Proteome changes in human RKO colon carcinoma cells with acquired vemurafenib resistance

RKO colon carcinoma cells carry the BRAF V600E mutation and respond to vemurafenib, a drug that blocks the mutant BRAF kinase and thus MAPK/ERK signalling. A resistant subline was derived from the parental cells by prolonged exposure to the drug and compared with the sensitive parental cells, grown in the same medium.

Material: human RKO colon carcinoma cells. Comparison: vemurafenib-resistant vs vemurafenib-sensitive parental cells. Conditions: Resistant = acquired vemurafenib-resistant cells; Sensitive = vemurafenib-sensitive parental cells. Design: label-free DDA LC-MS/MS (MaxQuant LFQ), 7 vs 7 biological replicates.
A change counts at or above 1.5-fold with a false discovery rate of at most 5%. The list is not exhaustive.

Of 3657 proteins compared, 57 were higher and 61 lower in “Resistant” than in “Sensitive”.

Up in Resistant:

| gene | fold | replicates agreeing | q |
| --- | --- | --- | --- |
| IL13RA2 | 19-fold | 7/7 | 4e-08 |
| CD274 | 9.9-fold | 7/7 | 9e-07 |
| CAV1 | 5.8-fold | 7/7 | 2e-05 |
| MICAL2 | 5.3-fold | 7/7 | 1e-06 |
| CEP250 | 4.8-fold | 7/7 | 0.0009 |
| PODXL | 4.8-fold | 7/7 | 7e-08 |
| ATP2B4 | 3.1-fold | 7/7 | 9e-07 |
| CSRP2 | 3-fold | 7/7 | 1e-05 |
| CAVIN1 | 2.9-fold | 7/7 | 9e-07 |
| PKP3 | 2.7-fold | 7/7 | 2e-05 |
| ABHD5 | 2.6-fold | 7/7 | 0.0005 |
| MPRIP | 2.6-fold | 7/7 | 3e-05 |
| MYOF | 2.5-fold | 7/7 | 9e-07 |
| ZNF114 | 2.4-fold | 7/7 | 0.04 |
| CD63 | 2.3-fold | 7/7 | 9e-06 |
| ACYP1 | 2.2-fold | 7/7 | 2e-05 |
| HLA-B | 2.1-fold | 7/7 | 0.0001 |
| AHNAK2 | 2.1-fold | 7/7 | 0.05 |
| NEU1 | 2.1-fold | 7/7 | 0.0002 |
| BCAM | 2.1-fold | 7/7 | 0.001 |
| HERC4 | 2.1-fold | 7/7 | 1e-05 |
| CMSS1 | 2.1-fold | 7/7 | 0.002 |
| EIF2B2 | 2-fold | 7/7 | 0.02 |
| CALU | 2-fold | 7/7 | 2e-05 |
| HLA-C | 2-fold | 7/7 | 0.0002 |
| WDR41 | 1.9-fold | 7/7 | 6e-05 |
| AXL | 1.9-fold | 7/7 | 1e-06 |
| UAP1L1 | 1.9-fold | 7/7 | 2e-05 |
| HTATIP2 | 1.8-fold | 5/5 | 0.04 |
| PLEC | 1.8-fold | 7/7 | 1e-05 |
| TUBB3 | 1.8-fold | 7/7 | 0.0002 |
| TMSB4X | 1.8-fold | 7/7 | 0.007 |
| TPM1 | 1.7-fold | 7/7 | 0.0001 |
| EIF6 | 1.7-fold | 7/7 | 8e-05 |
| CTSC | 1.7-fold | 7/7 | 0.005 |
| CLASP2 | 1.6-fold | 7/7 | 1e-05 |
| AFG2A | 1.6-fold | 7/7 | 2e-05 |
| WLS | 1.6-fold | 7/7 | 0.0005 |
| BPNT2 | 1.6-fold | 7/7 | 0.01 |
| BAIAP2L1 | 1.6-fold | 7/7 | 0.0004 |
| SEC24D | 1.6-fold | 7/7 | 9e-06 |
| MAP7 | 1.6-fold | 7/7 | 0.0003 |
| GXYLT1 | 1.6-fold | 7/7 | 0.002 |
| TM9SF3 | 1.6-fold | 7/7 | 0.01 |
| SYF2 | 1.5-fold | 7/7 | 0.03 |
| GPC4 | 1.5-fold | 7/7 | 0.008 |
| FAM50A | 1.5-fold | 7/7 | 0.005 |
| CPNE1 | 1.5-fold | 7/7 | 2e-05 |
| SLC4A7 | 1.5-fold | 7/7 | 0.006 |
| C19orf53 | 1.5-fold | 6/6 | 0.02 |
| MYDGF | 1.5-fold | 7/7 | 0.0002 |
| MAST4 | 1.5-fold | 7/7 | 0.03 |
| RPS27L | 1.5-fold | 7/7 | 0.0007 |
| PDP1 | 1.5-fold | 7/7 | 0.003 |
| EGFR | 1.5-fold | 7/7 | 0.003 |
| ITGA5 | 1.5-fold | 7/7 | 0.002 |
| LRPAP1 | 1.5-fold | 7/7 | 0.0002 |

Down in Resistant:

| gene | fold | replicates agreeing | q |
| --- | --- | --- | --- |
| C2CD2 | 11-fold | 7/7 | 2e-14 |
| TGM2 | 5.8-fold | 7/7 | 3e-07 |
| ZNF672 | 3.1-fold | 7/7 | 8e-06 |
| GPT2 | 3-fold | 7/7 | 1e-06 |
| RAB3IP | 2.9-fold | 7/7 | 8e-06 |
| ERGIC1 | 2.5-fold | 7/7 | 9e-07 |
| PLIN2 | 2.4-fold | 7/7 | 0.001 |
| IFI16 | 2.3-fold | 7/7 | 4e-08 |
| ST6GALNAC4 | 2.3-fold | 2/2 | 0.0006 |
| HMOX1 | 2.2-fold | 7/7 | 0.004 |
| CBX5 | 2.2-fold | 7/7 | 1e-05 |
| NKRF | 2.2-fold | 7/7 | 1e-05 |
| NIT1 | 2.1-fold | 7/7 | 0.0008 |
| MARCKS | 2.1-fold | 6/6 | 8e-05 |
| ENAH | 2.1-fold | 7/7 | 0.0001 |
| JUN | 2-fold | 7/7 | 2e-05 |
| ZYX | 2-fold | 7/7 | 0.0004 |
| SERPINB9 | 2-fold | 7/7 | 1e-06 |
| NDRG1 | 2-fold | 7/7 | 6e-05 |
| TMEM205 | 1.9-fold | 7/7 | 0.002 |
| ARHGAP29 | 1.9-fold | 7/7 | 7e-08 |
| ZBTB21 | 1.9-fold | 7/7 | 0.0006 |
| EIF3K | 1.9-fold | 7/7 | 0.007 |
| SH3BP5L | 1.8-fold | 3/3 | 0.03 |
| NAV3 | 1.8-fold | 7/7 | 5e-05 |
| SPRY4 | 1.8-fold | 7/7 | 9e-06 |
| SKA1 | 1.8-fold | 5/5 | 0.04 |
| SERPINB1 | 1.8-fold | 7/7 | 9e-06 |
| FLNB | 1.8-fold | 7/7 | 3e-05 |
| PDCD4 | 1.7-fold | 7/7 | 0.0003 |
| NUP210 | 1.7-fold | 7/7 | 9e-07 |
| CALM3/CALM2/CALM1 | 1.7-fold | 7/7 | 0.02 |
| SERPINB8 | 1.7-fold | 7/7 | 0.004 |
| GLG1 | 1.7-fold | 7/7 | 2e-05 |
| KHSRP | 1.7-fold | 7/7 | 0.001 |
| DDAH1 | 1.6-fold | 7/7 | 0.001 |
| BCKDHB | 1.6-fold | 4/4 | 0.05 |
| ITGB1 | 1.6-fold | 7/7 | 9e-07 |
| UNG | 1.6-fold | 5/5 | 0.01 |
| CASP3 | 1.6-fold | 7/7 | 0.0002 |
| LGALS1 | 1.6-fold | 7/7 | 0.003 |
| ATP13A1 | 1.6-fold | 7/7 | 0.002 |
| TRIM33 | 1.6-fold | 7/7 | 0.0004 |
| ANXA6 | 1.6-fold | 7/7 | 1e-06 |
| UROD | 1.6-fold | 7/7 | 0.002 |
| TXNRD1 | 1.6-fold | 7/7 | 0.002 |
| RSU1 | 1.6-fold | 7/7 | 0.0008 |
| WBP2 | 1.6-fold | 7/7 | 0.002 |
| ASB6 | 1.6-fold | 7/7 | 0.009 |
| CLTA | 1.6-fold | 4/4 | 0.04 |
| ERI1 | 1.6-fold | 7/7 | 7e-05 |
| NUCKS1 | 1.6-fold | 7/7 | 0.02 |
| DHCR24 | 1.6-fold | 7/7 | 0.001 |
| UBE2N/UBE2NL | 1.6-fold | 7/7 | 0.02 |
| TBCA | 1.6-fold | 7/7 | 0.002 |
| RAB5B | 1.6-fold | 6/6 | 0.008 |
| PAFAH1B3 | 1.5-fold | 6/6 | 0.02 |
| PBDC1 | 1.5-fold | 7/7 | 0.005 |
| TOMM34 | 1.5-fold | 7/7 | 1e-05 |
| DGKA | 1.5-fold | 7/7 | 0.0007 |
| RNF169 | 1.5-fold | 6/6 | 0.01 |

The caveolae components caveolin-1 and CAVIN1 rise, as do the receptor tyrosine kinase AXL and PD-L1 (CD274), proteins often linked to drug-tolerant, more mesenchymal-like states. Sprouty-4, a feedback target of ERK signalling, is lower in the resistant cells. The resistant cells form a single derived population, so some differences may reflect drift during selection rather than resistance itself.